Ixodes ricinus A0A0K8RRK3 (Putative prosaposin)

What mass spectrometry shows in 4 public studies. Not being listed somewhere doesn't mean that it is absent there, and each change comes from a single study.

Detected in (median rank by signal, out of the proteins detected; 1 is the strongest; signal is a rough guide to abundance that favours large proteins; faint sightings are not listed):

- eggs: #140 of 210 (1 study)
- midgut: #380 of 800 (3 studies, 120 to 580)

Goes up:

- 4 days after detachment vs unfed [midgut of adult female Ixodes ricinus ticks]: 2.8-fold (n=3)

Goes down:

- 3 days of feeding vs unfed [midgut of adult female Ixodes ricinus ticks]: quantified only in Unfed (n=3)